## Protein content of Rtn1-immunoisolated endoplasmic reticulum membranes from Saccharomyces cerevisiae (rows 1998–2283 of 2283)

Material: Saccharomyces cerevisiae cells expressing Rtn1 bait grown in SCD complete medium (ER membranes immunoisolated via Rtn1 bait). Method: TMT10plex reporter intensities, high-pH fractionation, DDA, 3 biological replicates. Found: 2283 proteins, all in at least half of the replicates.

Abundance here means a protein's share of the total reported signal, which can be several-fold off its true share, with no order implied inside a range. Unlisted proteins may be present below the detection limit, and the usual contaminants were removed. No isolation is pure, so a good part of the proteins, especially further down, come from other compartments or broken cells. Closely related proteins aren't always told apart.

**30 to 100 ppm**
Anti-silencing protein 2 (ASF2); Autophagy-related protein 19 (ATG19): usual location: preautophagosomal structure membrane; Ubiquitin-like modifier-activating enzyme ATG7 (ATG7): usual location: cytoplasm and preautophagosomal structure; Transcription factor TFIIIB component B'' (BDP1): usual location: nucleus; F-actin capping regulator BSP1 (BSP1): usual location: cytoplasm and cytoskeleton; Thymidylate kinase (CDC8); Cytochrome c oxidase subunit 12, mitochondrial (COX12): usual location: mitochondrion; ATP-dependent RNA helicase DBP6 (DBP6): usual location: nucleus and nucleolus; Diphosphoinositol polyphosphate phosphohydrolase DDP1 (DDP1): usual location: cytoplasm and nucleus.
Diphthine--ammonia ligase (DPH6): usual location: cytoplasm; Protein ECM21 (ECM21): usual location: cytoplasm; Protein ECM30 (ECM30): usual location: cytoplasm; Ergosteryl-beta-glucosidase (EGH1): usual location: cytoplasm and cytosol; Exocyst complex component EXO70 (EXO70): usual location: cytoplasmic vesicle and secretory vesicle; Transcriptional regulatory protein GAT1 (GAT1): usual location: nucleus; Rab GDP-dissociation inhibitor (GDI1): usual location: cytoplasm; U2 snRNP component HSH155 (HSH155): usual location: nucleus; Ino eighty subunit 4 (IES4): usual location: nucleus.
ISWI one complex protein 4 (IOC4): usual location: nucleus; Vacuolar protein sorting-associated protein IST1 (IST1): usual location: cytoplasm and endosome; Kinesin-like protein KAR3 (KAR3): usual location: cytoplasm and cytoskeleton; Protein KTI12 (KTI12): usual location: cytoplasm and nucleus; Transcriptional regulatory protein LGE1 (LGE1): usual location: nucleus; Large ribosomal subunit protein mL50 (MRPL13): usual location: mitochondrion; Large ribosomal subunit protein uL14m (MRPL38): usual location: mitochondrion; Inner kinetochore subunit OKP1 (OKP1): usual location: nucleus and chromosome; Pleckstrin homology domain protein OPY1 (OPY1): usual location: cell membrane and cytoplasm.
Protein interacting with Hsp90 1 (PIH1): usual location: cytoplasm and nucleus; ADP-ribose 1''-phosphate phosphatase (POA1); Ribose-phosphate pyrophosphokinase 1 (PRS1): usual location: cytoplasm; Protein phosphatase 2C homolog 1 (PTC1): usual location: peroxisome; DNA repair protein RAD1 (RAD1): usual location: nucleus; Transcriptional regulatory protein RCO1 (RCO1): usual location: nucleus; Protein RCR2 (RCR2): usual location: membrane; Regulator of drug sensitivity 2 (RDS2): usual location: cytoplasm and nucleus; Coatomer subunit zeta (RET3): usual location: cytoplasm and Golgi.
Replication factor A protein 3 (RFA3): usual location: nucleus; Guanine nucleotide exchange factor subunit RGP1 (RGP1): usual location: Golgi; Ribosomal lysine N-methyltransferase 4 (RKM4): usual location: nucleus; Protein ROD1 (ROD1): usual location: membrane; Non-SCF-type F-box protein ROY1 (ROY1): usual location: cytoplasm and nucleus; Histone deacetylase RPD3 (RPD3): usual location: cytoplasm and nucleus; 26S proteasome regulatory subunit RPN8 (RPN8); Ribosomal RNA-processing protein 7 (RRP7): usual location: nucleus and nucleolus; Retrograde regulation protein 2 (RTG2).
Cullin-8 (RTT101): usual location: cytoplasm and nucleus; SIT4-associating protein SAP190 (SAP190): usual location: cytoplasm; Chromatin structure-remodeling complex subunit SFH1 (SFH1): usual location: nucleus; Protein SGM1 (SGM1): usual location: Golgi; SIR4-interacting protein SIF2 (SIF2): usual location: nucleus; Exosome complex component SKI6 (SKI6): usual location: cytoplasm and nucleus; Cell wall assembly regulator SMI1 (SMI1): usual location: nucleus; 13 kDa ribonucleoprotein-associated protein (SNU13): usual location: nucleus and nucleolus; Sorting nexin-3 (SNX3): usual location: cytoplasm and Golgi.
Mediator of RNA polymerase II transcription subunit 17 (SRB4): usual location: nucleus; Lethal(2) giant larvae protein homolog SRO7 (SRO7): usual location: cytoplasm and cell membrane; SPS-sensor serine protease component SSY5 (SSY5): usual location: cell membrane; Cystathionine gamma-synthase (STR2): usual location: cytoplasm and nucleus; Threonylcarbamoyl-AMP synthase (SUA5): usual location: cytoplasm and nucleus; Transcription initiation factor TFIID subunit 8 (TAF8): usual location: nucleus; Phosphatidate cytidylyltransferase, mitochondrial (TAM41): usual location: mitochondrion; Putative oxidoreductase TDA3 (TDA3): usual location: cytoplasm and late endosome; Peroxisomal acyl-coenzyme A thioester hydrolase 1 (TES1): usual location: peroxisome.
General transcription and DNA repair factor IIH subunit TFB2 (TFB2): usual location: nucleus; Ubiquitin carboxyl-terminal hydrolase 13 (UBP13); NAD(+) kinase (UTR1); Vitamin H transporter (VHT1): usual location: cell membrane; Weak acid resistance protein 1 (WAR1): usual location: nucleus; Ankyrin repeat-containing protein YAR1 (YAR1); Uncharacterized transcriptional regulatory protein YLR278C (YLR278C): usual location: nucleus; Uncharacterized protein YLR287C (YLR287C): usual location: cytoplasm; Uncharacterized protein YNL193W (YNL193W).
Zinc-responsive transcriptional regulator ZAP1 (ZAP1): usual location: nucleus.

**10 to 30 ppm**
Aminodeoxychorismate synthase (ABZ1): usual location: cytoplasm; Assembly-complementing factor 4 (ACF4); ADP-ribosylation factor GTPase-activating protein effector protein 1 (AGE1): usual location: cytoplasm; Apoptosis-inducing factor 1 (AIF1): usual location: mitochondrion and nucleus; Altered inheritance of mitochondria protein 39, mitochondrial (AIM39): usual location: mitochondrion; Arrestin-related trafficking adapter 3 (ALY2): usual location: cytoplasm; N-terminal acetyltransferase A complex catalytic subunit ARD1 (ARD1): usual location: cytoplasm; Actin-like protein ARP6 (ARP6): usual location: cytoplasm and nucleus; Arrestin-related trafficking adapter 10 (ART10): usual location: cytoplasm; Transcriptional regulatory protein ASH1 (ASH1): usual location: nucleus; Alcohol O-acetyltransferase 1 (ATF1): usual location: lipid droplet and endoplasmic reticulum; Protein BCH1 (BCH1): usual location: Golgi; Probable diacetyl reductase [(R)-acetoin forming] 2 (BDH2): usual location: cytoplasm and nucleus; Protein BNI4 (BNI4); Biotin--protein ligase (BPL1): usual location: cytoplasm; Condensin complex subunit 2 (BRN1): usual location: nucleus and cytoplasm; F-actin-capping protein subunit beta (CAP2): usual location: cytoplasm and cytoskeleton; Superoxide dismutase 1 copper chaperone (CCS1): usual location: cytoplasm and mitochondrion.
Vacuolar fusion protein CCZ1 (CCZ1): usual location: endosome and multivesicular body membrane; Cell division control protein 11 (CDC11): usual location: membrane and bud neck; Translation initiation factor eIF2 assembly protein (CDC123): usual location: cytoplasm; Chitin synthase export chaperone (CHS7): usual location: endoplasmic reticulum; mRNA cleavage and polyadenylation factor CLP1 (CLP1): usual location: nucleus; Calmodulin (CMD1): usual location: cytoplasm and cytoskeleton; Serine/threonine-protein phosphatase 2B catalytic subunit A1 (CNA1); Conserved oligomeric Golgi complex subunit 2 (COG2): usual location: Golgi; 2',3'-cyclic-nucleotide 3'-phosphodiesterase (CPD1): usual location: Golgi; Histone deacetylase complex subunit CTI6 (CTI6): usual location: nucleus; CTD kinase subunit beta (CTK2): usual location: nucleus and nucleolus; CDC48-associated ubiquitin-like/zinc finger protein 1 (CUZ1): usual location: cytoplasm and nucleus; Deoxycytidylate deaminase (DCD1); Transcriptional regulatory protein DEP1 (DEP1): usual location: cytoplasm and nucleus; Dihydrofolate reductase (DFR1); Exoribonuclease II, mitochondrial (DSS1): usual location: mitochondrion; Protein EAR1 (EAR1): usual location: endosome membrane and vacuole; Glutathione hydrolase proenzyme (ECM38): usual location: vacuole.
Protein ECM5 (ECM5): usual location: nucleus; Lanosterol synthase ERG7 (ERG7): usual location: lipid droplet and endoplasmic reticulum; Flavin adenine dinucleotide synthase (FAD1): usual location: cytoplasm; Fork head protein homolog 2 (FKH2): usual location: nucleus and cytoplasm; N-acyl-phosphatidylethanolamine-hydrolyzing phospholipase D, mitochondrial (FMP30): usual location: mitochondrion; Glycolytic genes transcriptional activator GCR2 (GCR2): usual location: nucleus; Transcriptional activator/repressor GIS1 (GIS1): usual location: nucleus; 6-phosphogluconate dehydrogenase, decarboxylating 2 (GND2); Monothiol glutaredoxin-5, mitochondrial (GRX5): usual location: mitochondrion; GTPase-activating protein GYP1 (GYP1): usual location: Golgi; Transcriptional activator HAA1 (HAA1): usual location: nucleus; Protein HBT1 (HBT1): usual location: cytoplasm; Histone deacetylase HDA1 (HDA1): usual location: nucleus; Acetyl-CoA carboxylase, mitochondrial (HFA1): usual location: mitochondrion; HAT1-interacting factor 1 (HIF1): usual location: nucleus; Protein HIR2 (HIR2): usual location: nucleus and chromosome; Probable histone deacetylase HOS2 (HOS2): usual location: nucleus; Intermediate cleaving peptidase 55 (ICP55): usual location: nucleus and mitochondrion.
Probable alcohol acetyltransferase (IMO32): usual location: mitochondrion; Pre-mRNA-splicing factor ISY1 (ISY1): usual location: cytoplasm and nucleus; Nuclear migration protein JNM1 (JNM1): usual location: cytoplasm and cytoskeleton; Importin subunit beta-2 (KAP104): usual location: cytoplasm and nucleus; Cell division control protein KAR1 (KAR1): usual location: cytoplasm and cytoskeleton; Target of rapamycin complex 1 subunit KOG1 (KOG1): usual location: cell membrane and vacuole; Mitogen-activated protein kinase KSS1 (KSS1): usual location: nucleus and cytoplasm; Clathrin adapter accessory protein LAA2 (LAA2): usual location: cytoplasmic vesicle and clathrin-coated vesicle; Protein LDB19 (LDB19): usual location: cytoplasm and Golgi; Exportin-T (LOS1): usual location: nucleus and cytoplasm; Phosphatidylinositol 4-kinase LSB6 (LSB6): usual location: cell membrane and vacuole; Mitochondrial acidic protein MAM33 (MAM33): usual location: mitochondrion; Mediator of RNA polymerase II transcription subunit 4 (MED4): usual location: nucleus; Negative regulator of RAS-cAMP pathway (MKS1): usual location: nucleus; Protein MLF3 (MLF3): usual location: cytoplasm; Protein MMF1, mitochondrial (MMF1): usual location: mitochondrion; E3 ubiquitin-protein ligase linker protein MMS1 (MMS1): usual location: nucleus; CBK1 kinase activator protein MOB2 (MOB2): usual location: nucleus and cytoplasm.
Protein disulfide-isomerase MPD1 (MPD1): usual location: endoplasmic reticulum; Small ribosomal subunit protein mS43 (MRP1): usual location: mitochondrion; Small ribosomal subunit protein uS5m (MRPS5): usual location: mitochondrion; Aspartate--tRNA ligase, mitochondrial (MSD1): usual location: mitochondrion; Arginine--tRNA ligase, mitochondrial (MSR1): usual location: mitochondrion; mRNA transport regulator MTR10 (MTR10): usual location: nucleus; Leucine--tRNA ligase, mitochondrial (NAM2): usual location: mitochondrion; Cytoplasmic tRNA 2-thiolation protein 2 (NCS2): usual location: cytoplasm; External NADH-ubiquinone oxidoreductase 2, mitochondrial (NDE2): usual location: mitochondrion; Kinetochore-associated protein NNF1 (NNF1): usual location: nucleus and chromosome; Ribosome biogenesis protein NSA2 (NSA2): usual location: nucleus and nucleolus; Oxysterol-binding protein homolog 6 (OSH6): usual location: cytoplasm and cell membrane; PAB1-binding protein 2 (PBP2): usual location: nucleus; Probable tubulin--tyrosine ligase PBY1 (PBY1): usual location: cytoplasm and p-body; Protein PEA2 (PEA2); Protein PET117, mitochondrial (PET117): usual location: mitochondrion; [PSI+] inducibility protein 3 (PIN3): usual location: cytoplasm and nucleus; DNA polymerase alpha subunit B (POL12): usual location: nucleus.
tRNA wybutosine-synthesizing protein 4 (PPM2): usual location: cytoplasm and mitochondrion; Proteasome subunit beta type-4 (PRE1): usual location: cytoplasm and nucleus; Pre-mRNA-processing factor 31 (PRP31): usual location: nucleus; U1 small nuclear ribonucleoprotein component PRP42 (PRP42): usual location: nucleus; Ribose-phosphate pyrophosphokinase 2 (PRS2): usual location: cytoplasm; Peroxiredoxin PRX1, mitochondrial (PRX1): usual location: mitochondrion; Protein PSP1 (PSP1): usual location: cytoplasm and mitochondrion; tRNA pseudouridine synthase 4 (PUS4): usual location: nucleus and mitochondrion; DNA repair and recombination protein RAD52 (RAD52): usual location: nucleus; Serine/threonine-protein kinase RAD53 (RAD53): usual location: nucleus; DNA repair protein RAD9 (RAD9): usual location: nucleus; Protein farnesyltransferase subunit beta (RAM1): usual location: cytoplasm; RNA end formation protein 2 (REF2): usual location: nucleus; Cytoplasmic 60S subunit biogenesis factor REI1 (REI1): usual location: cytoplasm; DNA-directed RNA polymerase III subunit RPC2 (RET1): usual location: nucleus; Repression factor of MSEs protein 1 (RFM1): usual location: nucleus; RFX-like DNA-binding protein RFX1 (RFX1); RHO1 GEF localizing protein 1 (RGL1).
Bifunctional protein RIB2 (RIB2): usual location: cytoplasm; Guanine nucleotide exchange factor subunit RIC1 (RIC1): usual location: Golgi; pH-response regulator protein palA/RIM20 (RIM20): usual location: cytoplasm and nucleus; Pre-rRNA-processing protein RIX1 (RIX1): usual location: nucleus; RNA-binding protein RMD9, mitochondrial (RMD9): usual location: mitochondrion; RecQ-mediated genome instability protein 1 (RMI1): usual location: cytoplasm and nucleus; Ribonuclease H (RNH1); Large ribosomal subunit protein eL8B (RPL8B): usual location: cytoplasm; Ribonuclease P protein component, mitochondrial (RPM2): usual location: mitochondrion; Small ribosomal subunit protein uS4B (RPS9B): usual location: cytoplasm and nucleus; Ribosome quality control complex subunit 1 (RQC1): usual location: cytoplasm; Ribosome assembly protein 4 (RSA4): usual location: nucleus and nucleolus; Chromatin structure-remodeling complex subunit RSC1 (RSC1): usual location: nucleus; Probable serine/threonine-protein kinase RTK1 (RTK1); RNA polymerase II assembly factor RTP1 (RTP1): usual location: cytoplasm; Histone chaperone RTT106 (RTT106): usual location: nucleus and chromosome; GRIP domain-containing protein RUD3 (RUD3): usual location: Golgi; Eisosome protein SEG2 (SEG2): usual location: cell membrane.
Regulatory protein SIR4 (SIR4): usual location: nucleus; Mitogen-activated protein kinase SLT2/MPK1 (SLT2); Pre-mRNA-splicing factor SLU7 (SLU7): usual location: nucleus; Protein SOK2 (SOK2): usual location: nucleus; Protein SOV1, mitochondrial (SOV1): usual location: mitochondrion; Pre-mRNA-splicing factor SPP382 (SPP382): usual location: cytoplasm and nucleus; SAGA complex subunit SPT8 (SPT8): usual location: nucleus; Mediator of RNA polymerase II transcription subunit 20 (SRB2): usual location: nucleus; Ribosome-associated molecular chaperone SSB2 (SSB2): usual location: cytoplasm; General transcription and DNA repair factor IIH subunit SSL1 (SSL1): usual location: nucleus; RNA polymerase II subunit A C-terminal domain phosphatase SSU72 (SSU72): usual location: nucleus; Guanine nucleotide-binding protein subunit beta (STE4); COMPASS component SWD3 (SWD3): usual location: nucleus and chromosome; Mitosis inhibitor protein kinase SWE1 (SWE1): usual location: bud neck and nucleus; Pre-mRNA-splicing factor SYF2 (SYF2): usual location: nucleus; tRNA-specific adenosine deaminase 1 (TAD1); Protein TBF1 (TBF1): usual location: nucleus and chromosome; Protein TEX1 (TEX1): usual location: nucleus.
Transcription factor tau 55 kDa subunit (TFC7): usual location: nucleus; tRNA 2'-phosphotransferase (TPT1); Protein TRI1 (TRI1): usual location: cytoplasm and nucleus; Trafficking protein particle complex II-specific subunit 130 (TRS130): usual location: Golgi; Tubulin alpha-3 chain (TUB3): usual location: cytoplasm and cytoskeleton; tRNA wybutosine-synthesizing protein 3 (TYW3); NEDD8-conjugating enzyme UBC12 (UBC12); 4-aminobutyrate aminotransferase (UGA1): usual location: cytoplasm; Transcriptional regulatory protein UME6 (UME6): usual location: nucleus; Uracil catabolism protein 2 (URC2): usual location: cytoplasm and nucleus; Vacuolar import and degradation protein 22 (VID22): usual location: cell membrane and nucleus; Vacuolar protein-sorting-associated protein 24 (VPS24): usual location: endosome membrane and endomembrane system; Vacuolar protein sorting-associated protein 27 (VPS27): usual location: endosome membrane; Vacuolar protein sorting-associated protein 33 (VPS33): usual location: vacuole; Vacuolar protein sorting-associated protein 41 (VPS41): usual location: vacuole; Vacuolar protein sorting-associated protein 9 (VPS9): usual location: cytoplasm; DNA repair protein XRS2 (XRS2): usual location: nucleus and chromosome; AP-1-like transcription factor YAP3 (YAP3): usual location: cytoplasm and nucleus.
Uncharacterized protein YBR138C (YBR138C): usual location: cytoplasm; Uncharacterized protein YDL144C (YDL144C): usual location: cytoplasm and nucleus; U1 small nuclear ribonucleoprotein C (YHC1): usual location: nucleus; MIP18 family protein YHR122W (YHR122W); Uncharacterized protein YHR202W (YHR202W): usual location: vacuole; Uncharacterized oxidoreductase YIR035C (YIR035C); Protein MRG3-like (YKL133C): usual location: membrane; Obg-like ATPase homolog (YLF2): usual location: mitochondrion; KH domain-containing protein YLL032C (YLL032C): usual location: cytoplasm; Uncharacterized transcriptional regulatory protein YLL054C (YLL054C): usual location: nucleus; BTB/POZ domain-containing protein YLR108C (YLR108C): usual location: nucleus; Acyl-protein thioesterase 1 (YLR118C): usual location: cytoplasm and nucleus; Putative 6-phosphofructo-2-kinase/fructose-2,6-bisphosphatase YLR345W (YLR345W): usual location: cytoplasm; Uncharacterized protein YMR124W (YMR124W); Chromatin modification-related protein YNG2 (YNG2): usual location: nucleus; Vacuolar membrane protein YNL058C (YNL058C): usual location: vacuole; Uncharacterized protein YOR289W (YOR289W); Putative serine/threonine-protein kinase YPL150W (YPL150W).
Lipid droplet-associated triacylglycerol lipase (YPR147C): usual location: lipid droplet and membrane; Endoribonuclease YSH1 (YSH1): usual location: nucleus.

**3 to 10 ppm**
Bud site selection protein 7 (BUD7): usual location: Golgi; Mitochondrial 15S rRNA processing factor CCM1 (CCM1): usual location: mitochondrion; Heat shock protein SSC3, mitochondrial (ECM10): usual location: mitochondrion; Iron-sulfur cluster assembly factor IBA57, mitochondrial (IBA57): usual location: mitochondrion; Ino eighty subunit 3 (IES3): usual location: nucleus; Isoleucine--tRNA ligase, mitochondrial (ISM1): usual location: mitochondrion; tRNA N6-adenosine threonylcarbamoyltransferase (KAE1): usual location: cytoplasm and nucleus; Monopolin complex subunit LRS4 (LRS4): usual location: nucleus and nucleolus; Large ribosomal subunit protein uL29m (MRPL4): usual location: mitochondrion; Tryptophan--tRNA ligase, mitochondrial (MSW1): usual location: mitochondrion; Serine/threonine-protein phosphatase 4 catalytic subunit (PPH3): usual location: cytoplasm and nucleus; Protein farnesyltransferase/geranylgeranyltransferase type-1 subunit alpha (RAM2): usual location: cytoplasm; RNA polymerase II-associated protein RBA50 (RBA50): usual location: cytoplasm; DNA-directed RNA polymerases I and III subunit RPAC1 (RPC40): usual location: nucleus and nucleolus; Pre-mRNA-splicing factor RSE1 (RSE1): usual location: nucleus; Small ribosomal subunit protein uS10m (RSM10): usual location: mitochondrion; Small ribosomal subunit protein mS35 (RSM24): usual location: mitochondrion; Transcriptional regulatory protein SAP30 (SAP30): usual location: nucleus; Succinate dehydrogenase assembly factor 4, mitochondrial (SDH8): usual location: mitochondrion; 6-phosphogluconolactonase-like protein 2 (SOL2): usual location: cytoplasm; Protein SRN2 (SRN2): usual location: cytoplasm and endosome; Synchronized import protein 1 (SYO1): usual location: cytoplasm and nucleus; Hydroxymethylpyrimidine/phosphomethylpyrimidine kinase THI20 (THI20); Translation machinery-associated protein 20 (TMA20): usual location: cytoplasm; Serine/threonine-protein kinase VPS15 (VPS15): usual location: Golgi and endosome membrane; Protein YGP1 (YGP1): usual location: secreted; Uncharacterized protein YGR117C (YGR117C).
ATP-dependent DNA helicase II subunit 1 (YKU70): usual location: nucleus and chromosome; Uncharacterized WD repeat-containing protein YNL035C (YNL035C); Uncharacterized protein YNL208W (YNL208W): usual location: mitochondrion; Probable phospholipase YOR022C, mitochondrial (YOR022C): usual location: mitochondrion.